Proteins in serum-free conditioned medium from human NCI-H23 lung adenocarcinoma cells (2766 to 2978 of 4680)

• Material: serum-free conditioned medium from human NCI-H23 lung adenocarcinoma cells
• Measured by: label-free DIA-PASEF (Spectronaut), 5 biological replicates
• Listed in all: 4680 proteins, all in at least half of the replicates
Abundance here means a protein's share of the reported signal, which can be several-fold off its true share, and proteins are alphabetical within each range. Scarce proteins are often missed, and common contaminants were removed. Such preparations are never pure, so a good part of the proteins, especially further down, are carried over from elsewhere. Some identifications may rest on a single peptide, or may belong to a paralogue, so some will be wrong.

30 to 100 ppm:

| gene | annotated in |
| --- | --- |
| CPNE8 |  |
| CSNK1D | cytoplasm and nucleus |
| DDX18 | nucleus and nucleolus |
| DPH2 |  |
| RNF213 | cytoplasm and cytosol |
| TRMT6 | nucleus |
| ZW10 | cytoplasm and endoplasmic reticulum |

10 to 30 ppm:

| gene | annotated in |
| --- | --- |
| AARSD1 | cytoplasm |
| ACACA | cytoplasm and cytosol |
| ACAN | secreted and extracellular space |
| ACAP2 | cell membrane and endosome membrane |
| ACBD3 | Golgi and mitochondrion |
| ACOT9 | mitochondrion |
| ACTR10 | cytoplasm and cytoskeleton |
| ADAM15 | endomembrane system and cell junction |
| AEBP1 | secreted and cytoplasm |
| AGTRAP | endoplasmic reticulum and Golgi |
| AKAP8 | nucleus and nucleolus |
| ANKFY1 | cytoplasm and endosome membrane |
| AP2M1 | cell membrane and membrane |
| AP3D1 | cytoplasm and Golgi |
| ARG1 | cytoplasm and cytoplasmic granule |
| ARHGEF7 | cell junction and focal adhesion |
| ARID1A | nucleus |
| ARMC1 | cytoplasm and mitochondrion |
| ARSB | lysosome and cell surface |
| ASF1A | nucleus and chromosome |
| ASMTL |  |
| ATG5 | cytoplasm and preautophagosomal structure membrane |
| ATP2A2 | endoplasmic reticulum and sarcoplasmic reticulum membrane |
| AVL9 | recycling endosome and membrane |
| B4GALT5 | Golgi |
| B4GALT6 | Golgi |
| BLOC1S1 | mitochondrion and cytoplasm |
| BPNT2 | Golgi |
| BUD23 | nucleus and nucleoplasm |
| CAMK2B | cytoplasm and cytoskeleton |
| CBX5 | nucleus and chromosome |
| CCAR1 | cytoplasm and perinuclear region |
| CCNK | nucleus |
| CEBPB | nucleus and cytoplasm |
| CELSR2 | cell membrane |
| CEMIP2 | cell membrane |
| CFB | secreted and cell surface |
| CHAF1B | nucleus and cytoplasm |
| CHD1L | nucleus and chromosome |
| CHTOP | nucleus and nucleolus |
| CMSS1 |  |
| COMMD5 | cytoplasm and nucleus |
| CREB1 | nucleus |
| CRELD1 | membrane |
| CTNNBIP1 | cytoplasm and nucleus |
| CTSF | lysosome |
| CYB5R3 | endoplasmic reticulum and mitochondrion |
| DCAF7 | cytoplasm and nucleus |
| DCTN6 | cytoplasm and cytoskeleton |
| DDX41 | nucleus and cytoplasm |
| DHX30 | cytoplasm and mitochondrion |
| DHX57 |  |
| DNAJB6 | cytoplasm and perinuclear region |
| DNMBP | cytoplasm and Golgi |
| DVL2 | cell membrane and cytoplasm |
| ECHDC3 | mitochondrion |
| ECI2 | mitochondrion and peroxisome |
| EEF1AKMT4/EEF1AKMT4-ECE2 |  |
| EIF2AK2 | cytoplasm and nucleus |
| EIF2B4 | cytoplasm and cytosol |
| ELP1 | cytoplasm and nucleus |
| EXOSC6 | cytoplasm and nucleus |
| FAM107B |  |
| FAM114A1 | cytoplasm |
| FAM20B | Golgi |
| FHOD1 | cytoplasm and cytoskeleton |
| FOXK1 | nucleus and cytoplasm |
| FREM2 | cell membrane |
| FUCA1 | lysosome |
| FURIN | Golgi and cell membrane |
| FZD7/FZD2 | cell membrane and endosome membrane |
| GALNT10 | Golgi |
| GATAD2A | nucleus and chromosome |
| GLRX5 | mitochondrion |
| GMNN | cytoplasm and nucleus |
| GNA13 | cell membrane and melanosome |
| GPC4 | cell membrane and secreted |
| GPRIN1 | cell membrane and cell projection |
| GPX4 | mitochondrion and cytoplasm |
| GRIPAP1 | early endosome membrane and recycling endosome membrane |
| GRK2 | cytoplasm and cell membrane |
| GTF2B | nucleus and chromosome |
| GTPBP4 | nucleus and nucleolus |
| H1-0 | nucleus and chromosome |
| HIKESHI | cytoplasm and cytosol |
| HLA-H | cell membrane |
| HMOX1 | endoplasmic reticulum |
| HS1BP3 |  |
| HS6ST1 | membrane |
| HTRA2 | mitochondrion and endoplasmic reticulum |
| IDH2 | mitochondrion |
| IKBKG | cytoplasm and nucleus |
| IL6 | secreted |
| INTS13 | nucleus and cytoplasm |
| ITM2B | Golgi and cell membrane |
| ITSN2 | cytoplasm |
| KDM2A | nucleus and nucleoplasm |
| KGD4 | mitochondrion |
| KIN | nucleus and cytoplasm |
| LARP4B | cytoplasm and cytosol |
| LRP5 | membrane and endoplasmic reticulum |
| MAGED2 |  |
| MAN1A2 | Golgi |
| MAP1S | nucleus and cytoplasm |
| MAP2 | cytoplasm and cytoskeleton |
| MAP3K20 | cytoplasm and nucleus |
| MAPK14 | cytoplasm and nucleus |
| MB | cytoplasm and sarcoplasm |
| MCCC2 | mitochondrion |
| MED18 | nucleus |
| MEF2D | nucleus |
| METTL1 | nucleus |
| MGAT2 | Golgi |
| MIA3 | endoplasmic reticulum |
| MIER1 | nucleus and cytoplasm |
| MIPEP | mitochondrion |
| MPHOSPH8 | nucleus and chromosome |
| MSTO1 | mitochondrion and cytoplasm |
| MTAP | cytoplasm and nucleus |
| NAA35 | cytoplasm |
| NEDD4L | cytoplasm and Golgi |
| NELFB | nucleus |
| NFATC2IP | nucleus and cytoplasm |
| NOL3 | nucleus and nucleolus |
| NPM3 | nucleus and nucleolus |
| NPTXR | membrane |
| NRBP1 | cytoplasm and cell cortex |
| NRP2 | membrane and secreted |
| NUBP2 | nucleus and cytoplasm |
| NUP98 | nucleus and nuclear pore complex |
| OGT | nucleus and cytoplasm |
| OPA1 | mitochondrion |
| OPLAH | cytoplasm and cytosol |
| OSTF1 | cytoplasm |
| OTULIN | cytoplasm |
| P4HA1 | endoplasmic reticulum |
| PHACTR4 | cytoplasm and cell projection |
| PHF6 | nucleus and nucleolus |
| POFUT2 | endoplasmic reticulum and Golgi |
| POLDIP3 | nucleus and cytoplasm |
| PRKAG1 |  |
| PTPN6 | cytoplasm and nucleus |
| Q6ZSR9 |  |
| RABIF |  |
| RASA1 | cytoplasm |
| RBM10 | nucleus |
| RBM27 | cytoplasm and nucleus |
| RBM3 | nucleus and cytoplasm |
| REL | nucleus |
| REPS1 | membrane and clathrin-coated pit |
| RGMB | cell membrane and membrane raft |
| RIC8A | cytoplasm and cell cortex |
| RIPK1 | cytoplasm and cell membrane |
| RNF20 | nucleus |
| RNF40 | nucleus |
| RNPS1 | nucleus and cytoplasm |
| RPP30 | nucleus and nucleolus |
| RPS6KA3 | nucleus and cytoplasm |
| RRAGA | cytoplasm and nucleus |
| S100A14 | cytoplasm |
| SAR1A | endoplasmic reticulum and Golgi |
| SCAMP4 | membrane |
| SDK2 | cell membrane and synapse |
| SEZ6L | endoplasmic reticulum |
| SIRT1 | nucleus and pml body |
| SLC20A2 | cell membrane and apical cell membrane |
| SLC35B2 | Golgi |
| SLC39A6 | cell membrane and cell projection |
| SLC4A1AP | nucleus and cytoplasm |
| SMARCD2 | nucleus |
| SNX15 | cytoplasm and membrane |
| SPC24 | nucleus and chromosome |
| STK39 | cytoplasm and nucleus |
| STOML2 | cell membrane and mitochondrion |
| SUCLG1 | mitochondrion |
| SUCLG2 | mitochondrion |
| SYAP1 | cytoplasm and perinuclear region |
| SYMPK | cytoplasm and cytoskeleton |
| TBC1D23 | Golgi and cytoplasmic vesicle |
| TCEAL1 | nucleus |
| TDP2 | nucleus and pml body |
| TDRD3 | cytoplasm and nucleus |
| THOC3 | nucleus |
| THOC7 | cytoplasm and nucleus |
| TKFC |  |
| TMEM132A | Golgi and endoplasmic reticulum |
| TNPO3 | nucleus and cytoplasm |
| TOP2B | nucleus and nucleolus |
| TSEN15 | nucleus and nucleolus |
| TSFM | mitochondrion |
| TTC27 |  |
| U2SURP | nucleus |
| UBE2O | cytoplasm and nucleus |
| UBE2Q1 | nucleus and cell projection |
| UNG | mitochondrion and nucleus |
| USP11 | nucleus and cytoplasm |
| VSTM2L |  |
| WBP4 | nucleus |
| WDR36 | nucleus and nucleolus |
| WDR44 | cytoplasm and cytosol |
| WDR82 | nucleus and chromosome |
| XPNPEP3 | mitochondrion and cytoplasm |
| ZCRB1 | nucleus and nucleoplasm |
| ZFAND6 | cytoplasm |
| ZFP91 | nucleus |
| ZNF326 | nucleus |